GLT8D1 (Glycosyltransferase 8 domain containing 1) in Canis lupus

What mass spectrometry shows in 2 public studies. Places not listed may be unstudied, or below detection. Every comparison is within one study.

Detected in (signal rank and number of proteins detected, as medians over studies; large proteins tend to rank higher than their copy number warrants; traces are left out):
  endothelial colony-forming cells [#4100 of 7200 (1 study)]

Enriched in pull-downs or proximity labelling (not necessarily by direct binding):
  anti-GFP pull-downs from MDCK-C7 cells expressing tagged human claudins or GFP | claudin 10b pull-down vs GFP alone | 45× (n=4)
  anti-GFP pull-downs from MDCK-C7 cells expressing tagged human claudins or GFP | claudin 11 pull-down vs GFP alone | 4.3× (n=4)
  anti-GFP pull-downs from MDCK-C7 cells expressing tagged human claudins or GFP | claudin 12 pull-down vs GFP alone | 11× (n=4)
  anti-GFP pull-downs from MDCK-C7 cells expressing tagged human claudins or GFP | claudin 14 pull-down vs GFP alone | 3.4× (n=4); this study has 4 more such comparisons